## Vicilin-like seed storage protein At2g18540 (At2g18540), Arabidopsis thaliana [F4IQK5]

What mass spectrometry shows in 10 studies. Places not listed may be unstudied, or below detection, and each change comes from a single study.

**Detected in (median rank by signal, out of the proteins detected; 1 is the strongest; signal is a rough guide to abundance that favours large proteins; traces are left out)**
* seed | no. 130 of 1400 (3 studies, 78 to 260)
* dry seed | no. 380 of 2800 (1 study)

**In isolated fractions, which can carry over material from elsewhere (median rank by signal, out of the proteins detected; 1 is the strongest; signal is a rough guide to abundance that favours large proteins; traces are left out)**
* seed, monosomes | no. 150 of 6300 (1 study)
* seed, polysomes | no. 160 of 5300 (1 study)

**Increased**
* Cvi-0 vs Col-0, imbibed seeds, monosomal fraction [seeds of Arabidopsis thaliana accession Cvi-0 vs seeds of Arabidopsis thaliana accession Col-0]: 2.7× (n=3)
* Cvi-0 vs Col-0, imbibed seeds, polysomal fraction [seeds of Arabidopsis thaliana accession Cvi-0 vs seeds of Arabidopsis thaliana accession Col-0]: 4× (n=3)
* rof1 rof2 double mutant vs wild type, both at 22 °C [rof1 rof2 double mutant Arabidopsis thaliana seedlings vs wild-type Arabidopsis thaliana seedlings]: 4× (n=3)
* rof1 rof2 double mutant vs wild type, both after heat acclimation at 37 °C [rof1 rof2 double mutant Arabidopsis thaliana seedlings vs wild-type Arabidopsis thaliana seedlings]: 3.4× (n=3)

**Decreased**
* 48 h vs 26 h after imbibition [seeds of Arabidopsis thaliana Col-0]: 2× (n=3)
* 72 h vs 48 h after imbibition [seeds of Arabidopsis thaliana Col-0]: 2× (n=3)
* imbibed (48 h) vs after-ripened seeds, monosomal fraction [seeds of Arabidopsis thaliana accession Col-0]: 6.3× (n=3)
* 24 h white light vs 0 h (etiolated) [whole seedlings of Arabidopsis thaliana Col-0 grown 3 days in the dark]: 2.5× (n=3)
* 48 h white light vs 0 h (etiolated) [whole seedlings of Arabidopsis thaliana Col-0 grown 3 days in the dark]: 2.5× (n=3)
* 72 h white light vs 0 h (etiolated) [whole seedlings of Arabidopsis thaliana Col-0 grown 3 days in the dark]: 3.3× (n=3)
* 96 h white light vs 0 h (etiolated) [whole seedlings of Arabidopsis thaliana Col-0 grown 3 days in the dark]: 2.9× (n=3)
* heterozygous uS10c deletion vs wild type [3-day-old Arabidopsis thaliana seedlings]: 5× (n=3)

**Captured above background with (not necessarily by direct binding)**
* nuclear TurboID-YFP-NLS vs wild type, both with 50 µM biotin for 3 h [streptavidin pull-downs from 5-day-old Arabidopsis thaliana seedlings]: quantified only in nuclear TbID 3 h (n=3)
* PNET1-TurboID pull-down vs wild type [streptavidin pull-downs of biotinylated proteins from 4-day-old Arabidopsis thaliana seedlings]: quantified only in PNET1-TurboID (n=2)